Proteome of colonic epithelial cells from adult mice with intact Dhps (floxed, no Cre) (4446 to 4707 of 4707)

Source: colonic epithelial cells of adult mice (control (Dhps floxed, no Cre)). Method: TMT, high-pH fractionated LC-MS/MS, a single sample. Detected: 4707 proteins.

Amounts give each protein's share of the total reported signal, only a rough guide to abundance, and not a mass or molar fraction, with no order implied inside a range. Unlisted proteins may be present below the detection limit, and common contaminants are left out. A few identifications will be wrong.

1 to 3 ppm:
Symbol	Protein
Acta1	Actin, alpha skeletal muscle
Apoc3	Apolipoprotein C-III
Arap2	Arf-GAP with Rho-GAP domain, ANK repeat and PH domain-containing protein 2
Ascc2	Activating signal cointegrator 1 complex subunit 2
Borcs6	BLOC-1-related complex subunit 6
Brms1	Breast cancer metastasis-suppressor 1 homolog
C2cd2	C2 domain-containing protein 2
C2cd5	C2 domain-containing protein 5
Carnmt1	Carnosine N-methyltransferase
Ccdc124	Coiled-coil domain-containing protein 124
Cdc23	Cell division cycle protein 23 homolog
Cdk6	Cyclin-dependent kinase 6
Cfb	Complement factor B
Cftr	Cystic fibrosis transmembrane conductance regulator
Cgrrf1	Cell growth regulator with RING finger domain protein 1
Cic	Protein capicua homolog
Commd8	COMM domain-containing protein 8
Cops7b	COP9 signalosome complex subunit 7b
Desi2	Deubiquitinase DESI2
Dhx36	ATP-dependent DNA/RNA helicase DHX36
Dnajc30	DnaJ homolog subfamily C member 30, mitochondrial
Dus3l	tRNA-dihydrouridine(47) synthase [NAD(P)(+)]-like
Dusp3	Dual specificity protein phosphatase 3
Eefsec	Selenocysteine-specific elongation factor
Exoc6	Exocyst complex component 6
Exosc9	Exosome complex component RRP45
Fbln5	Fibulin-5
Fbxo6	F-box only protein 6
Fcgr2	Low affinity immunoglobulin gamma Fc region receptor II
Fga	Fibrinogen alpha chain
Fkbp9	Peptidyl-prolyl cis-trans isomerase FKBP9
Fmnl1	Formin-like protein 1
Fnta	Protein farnesyltransferase/geranylgeranyltransferase type-1 subunit alpha
Gbp2	Guanylate-binding protein 2
Gga3	ADP-ribosylation factor-binding protein GGA3
Gle1	mRNA export factor GLE1
Gnpda1	Glucosamine-6-phosphate deaminase 1
Gorab	RAB6-interacting golgin
Gpt	Alanine aminotransferase 1
Grcc10	Protein C10
Gtf2h2	General transcription factor IIH subunit 2
Helz2	3'-5' exoribonuclease HELZ2
Hsd3b7	3 beta-hydroxysteroid dehydrogenase type 7
Ikbkg	NF-kappa-B essential modulator
Inpp5k	Inositol polyphosphate 5-phosphatase K
Irak4	Interleukin-1 receptor-associated kinase 4
Isoc2b	Isochorismatase domain-containing protein 2B
Itm2c	Integral membrane protein 2C
Klf5	Krueppel-like factor 5
Kmt2c	Histone-lysine N-methyltransferase 2C
Lancl1	Glutathione S-transferase LANCL1
Lgr4	Leucine-rich repeat-containing G-protein coupled receptor 4
Lrrc26	Leucine-rich repeat-containing protein 26
Lrrc40	Leucine-rich repeat-containing protein 40
Ltn1	E3 ubiquitin-protein ligase listerin
Lum	Lumican
Maea	E3 ubiquitin-protein transferase MAEA
Mcrip2	MAPK regulated corepressor interacting protein 2
Mdc1	Mediator of DNA damage checkpoint protein 1
Mecp2	Methyl-CpG-binding protein 2
Med20	Mediator of RNA polymerase II transcription subunit 20
Mertk	Tyrosine-protein kinase Mer
Mphosph10	U3 small nucleolar ribonucleoprotein protein MPP10
Mrtfb	Myocardin-related transcription factor B
Mtfr1	Mitochondrial fission regulator 1
Mtif3	Translation initiation factor IF-3, mitochondrial
Mto1	5-taurinomethyluridine-[tRNA] synthase subunit MTO1, mitochondrial
Naaladl1	Aminopeptidase NAALADL1
Ncf1	Neutrophil cytosol factor 1
Nck2	Cytoplasmic protein NCK2
Ncoa2	Nuclear receptor coactivator 2
Nol10	Nucleolar protein 10
Nubp2	Cytosolic Fe-S cluster assembly factor NUBP2
Oplah	5-oxoprolinase
Otulin	Ubiquitin thioesterase otulin
Paf1	RNA polymerase II-associated factor 1 homolog
Paip2	Polyadenylate-binding protein-interacting protein 2
Plin1	Perilipin-1
Polr1f	DNA-directed RNA polymerase I subunit RPA43
Polrmt	DNA-directed RNA polymerase, mitochondrial
Ppcs	Phosphopantothenate--cysteine ligase
Prnp	Major prion protein
Psmg2	Proteasome assembly chaperone 2
Pstpip2	Proline-serine-threonine phosphatase-interacting protein 2
Ptpn2	Tyrosine-protein phosphatase non-receptor type 2
Rb1	Retinoblastoma-associated protein
Rfc1	Replication factor C subunit 1
Rgs10	Regulator of G-protein signaling 10
Rnf114	E3 ubiquitin-protein ligase RNF114
Saal1	Protein SAAL1
Scap	Sterol regulatory element-binding protein cleavage-activating protein
Sdr42e1	Short-chain dehydrogenase/reductase family 42E member 1
Septin6	Septin-6
Setd1a	Histone-lysine N-methyltransferase SETD1A
Slain2	SLAIN motif-containing protein 2
Slc37a3	Sugar phosphate exchanger 3
Snapin	SNARE-associated protein Snapin
Snx25	Sorting nexin-25
Steap4	Metalloreductase STEAP4
Stk24	Serine/threonine-protein kinase 24
Tecpr1	Tectonin beta-propeller repeat-containing protein 1
Timm10b	Mitochondrial import inner membrane translocase subunit Tim10 B
Tm7sf3	Transmembrane 7 superfamily member 3
Tmc5	Transmembrane channel-like protein 5
Tnfrsf11a	Tumor necrosis factor receptor superfamily member 11A
Tomm40l	Mitochondrial import receptor subunit TOM40B
Trex1	Three-prime repair exonuclease 1
Trpm7	Transient receptor potential cation channel subfamily M member 7
Ttc19	Tetratricopeptide repeat protein 19, mitochondrial
Txndc9	Thioredoxin domain-containing protein 9
Ubr2	E3 ubiquitin-protein ligase UBR2
Uevld	Ubiquitin-conjugating enzyme E2 variant 3
Utp11	Probable U3 small nucleolar RNA-associated protein 11
Vps13b	Intermembrane lipid transfer protein VPS13B
Vps54	Vacuolar protein sorting-associated protein 54
Wdhd1	WD repeat and HMG-box DNA-binding protein 1
Wdr44	WD repeat-containing protein 44
Xpr1	Solute carrier family 53 member 1
Znf592	Zinc finger protein 592

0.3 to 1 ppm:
Gene	Name
A1cf	APOBEC1 complementation factor
Aarsd1	Alanyl-tRNA editing protein Aarsd1
Abcc10	ATP-binding cassette sub-family C member 10
Acox2	Peroxisomal acyl-coenzyme A oxidase 2
Aff4	AF4/FMR2 family member 4
Akt1	RAC-alpha serine/threonine-protein kinase
Amy2a5	Pancreatic alpha-amylase 2a5
Ankrd46	Ankyrin repeat domain-containing protein 46
Antkmt	Adenine nucleotide translocase lysine N-methyltransferase
Antxr2	Anthrax toxin receptor 2
Arl3	ADP-ribosylation factor-like protein 3
Arsb	Arylsulfatase B
Atg16l1	Autophagy-related protein 16-1
Atp4a	Potassium-transporting ATPase alpha chain 1
Atxn10	Ataxin-10
Bag4	BAG family molecular chaperone regulator 4
Bid	BH3-interacting domain death agonist
Brd8	Bromodomain-containing protein 8
Ccdc127	Coiled-coil domain-containing protein 127
Cd74	H-2 class II histocompatibility antigen gamma chain
Cd81	CD81 antigen
Cdk11b	Cyclin-dependent kinase 11B
Cep170b	Centrosomal protein of 170 kDa protein B
Cep43	Centrosomal protein 43
Cfl2	Cofilin-2
Cggbp1	CGG triplet repeat-binding protein 1
Chuk	Inhibitor of nuclear factor kappa-B kinase subunit alpha
Clic4	Chloride intracellular channel protein 4
Cnst	Consortin
Cpa1	Carboxypeptidase A1
Cracd	Capping protein-inhibiting regulator of actin dynamics
Cyria	CYFIP-related Rac1 interactor A
Ddx20	Probable ATP-dependent RNA helicase DDX20
Ddx52	Probable ATP-dependent RNA helicase DDX52
Exosc3	Exosome complex component RRP40
Fam118b	Protein FAM118B
Gmfg	Glia maturation factor gamma
Gnptab	N-acetylglucosamine-1-phosphotransferase subunits alpha/beta
Gpam	Glycerol-3-phosphate acyltransferase 1, mitochondrial
Gtf3c4	General transcription factor 3C polypeptide 4
Hectd1	E3 ubiquitin-protein ligase HECTD1
Hs1bp3	HCLS1-binding protein 3
Ift20	Intraflagellar transport protein 20 homolog
Ip6k1	Inositol hexakisphosphate kinase 1
Irf6	Interferon regulatory factor 6
Itfg1	T-cell immunomodulatory protein
Jmjd1c	Probable JmjC domain-containing histone demethylation protein 2C
Kifbp	KIF-binding protein
Lama3	Laminin subunit alpha-3
Lamtor2	Ragulator complex protein LAMTOR2
Limd1	LIM domain-containing protein 1
Lrrc57	Leucine-rich repeat-containing protein 57
Ly6c2	Lymphocyte antigen 6C2
Meak7	MTOR-associated protein MEAK7
Med7	Mediator of RNA polymerase II transcription subunit 7
Mprip	Myosin phosphatase Rho-interacting protein
Mta1	Metastasis-associated protein MTA1
Mtap	S-methyl-5'-thioadenosine phosphorylase
Mtmr1	Phosphatidylinositol-3-phosphate phosphatase MTMR1
Mttp	Microsomal triglyceride transfer protein large subunit
N4bp1	NEDD4-binding protein 1
Nmnat1	Nicotinamide/nicotinic acid mononucleotide adenylyltransferase 1
Nrbp1	Nuclear receptor-binding protein
Nrm	Nurim
Nt5c2	Cytosolic purine 5'-nucleotidase
Nt5e	5'-nucleotidase
Nubpl	Iron-sulfur cluster transfer protein NUBPL
Nudt13	NAD(P)H pyrophosphatase NUDT13, mitochondrial
Nus1	Dehydrodolichyl diphosphate synthase complex subunit Nus1
Padi4	Protein-arginine deiminase type-4
Pan2	PAN2-PAN3 deadenylation complex catalytic subunit Pan2
Panx1	Pannexin-1
Pdss1	All trans-polyprenyl-diphosphate synthase PDSS1
Pef1	Peflin
Pex10	Peroxisome biogenesis factor 10
Pex11a	Peroxisomal membrane protein 11A
Pkp4	Plakophilin-4
Pmvk	Phosphomevalonate kinase
Pnpla7	Patatin-like phospholipase domain-containing protein 7
Pogz	Pogo transposable element with ZNF domain
Polg2	DNA polymerase subunit gamma-2
Ppic	Peptidyl-prolyl cis-trans isomerase C
Prim1	DNA primase small subunit
Prune1	Exopolyphosphatase PRUNE1
Q8R092	Protein C1orf43 homolog
Rcc1l	RCC1-like G exchanging factor-like protein
Retreg2	Reticulophagy regulator 2
Rnf170	E3 ubiquitin-protein ligase RNF170
Rngtt	mRNA-capping enzyme
Ror2	Tyrosine-protein kinase transmembrane receptor ROR2
Samd4b	Protein Smaug homolog 2
Senp1	Sentrin-specific protease 1
Serinc1	Serine incorporator 1
Sh3bp5l	SH3 domain-binding protein 5-like
Slc29a1	Equilibrative nucleoside transporter 1
Slc30a5	Proton-coupled zinc antiporter SLC30A5
Spns1	Protein spinster homolog 1
Sppl3	Signal peptide peptidase-like 3
Sqstm1	Sequestosome-1
Srfbp1	Serum response factor-binding protein 1
Stard3	StAR-related lipid transfer protein 3
Sugp1	SURP and G-patch domain-containing protein 1
Suz12	Polycomb protein Suz12
Tbc1d10b	TBC1 domain family member 10B
Tcaf2	TRPM8 channel-associated factor 2
Terf2ip	Telomeric repeat-binding factor 2-interacting protein 1
Tk2	Thymidine kinase 2, mitochondrial
Tmem171	Transmembrane protein 171
Tmem179b	Transmembrane protein 179B
Tmem245	Transmembrane protein 245
Tprg1l	Tumor protein p63-regulated gene 1-like protein
Trim16	Tripartite motif-containing protein 16
Trim36	E3 ubiquitin-protein ligase Trim36
Trmt11	tRNA (guanine(10)-N(2))-methyltransferase TRMT11
Txndc11	Thioredoxin domain-containing protein 11
Uap1l1	UDP-N-acetylhexosamine pyrophosphorylase-like protein 1
Ubxn1	UBX domain-containing protein 1
Uckl1	Uridine-cytidine kinase-like 1
Usp43	Ubiquitin carboxyl-terminal hydrolase 43
Vezt	Vezatin
Vma22	Vacuolar ATPase assembly protein VMA22
Vps11	Vacuolar protein sorting-associated protein 11 homolog
Zmym2	Zinc finger MYM-type protein 2
Znf22	Zinc finger protein 22
Znf800	Zinc finger protein 800

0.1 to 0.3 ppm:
Gene name	Protein name
Aatf	Protein AATF
Bcar1	Breast cancer anti-estrogen resistance protein 1
Bfar	Bifunctional apoptosis regulator
Dennd10	DENN domain-containing protein 10
Dhdds	Dehydrodolichyl diphosphate synthase complex subunit Dhdds
Dpp9	Dipeptidyl peptidase 9
Eogt	EGF domain-specific O-linked N-acetylglucosamine transferase
Git1	ARF GTPase-activating protein GIT1
Gpat3	Glycerol-3-phosphate acyltransferase 3
Gsdmc3	Gasdermin-C3
Gtpbp3	5-taurinomethyluridine-[tRNA] synthase subunit GTPB3, mitochondrial
Mettl13	eEF1A lysine and N-terminal methyltransferase
Mier1	Mesoderm induction early response protein 1
Nubp1	Cytosolic Fe-S cluster assembly factor NUBP1
Psme4	Proteasome activator complex subunit 4
Rrp7a	Ribosomal RNA-processing protein 7 homolog A

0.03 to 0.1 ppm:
Gene name	Protein name
Ercc6l	DNA excision repair protein ERCC-6-like
Ubxn6	UBX domain-containing protein 6